PF3D7_1477700 (PRESAN domain-containing protein), Plasmodium falciparum

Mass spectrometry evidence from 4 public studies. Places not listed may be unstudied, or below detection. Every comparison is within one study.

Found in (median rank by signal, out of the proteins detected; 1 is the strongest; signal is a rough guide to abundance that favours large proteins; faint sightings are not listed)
  gametocytes: rank 30 of 4300 (1 study)
  cultured cells: rank 720 of 3800 (2 studies, 690 to 750)
  cultured cells (Plasmodium falciparum with Homo sapiens): rank 820 of 2500 (1 study)
  stage V gametocytes: rank 1200 of 2300 (1 study)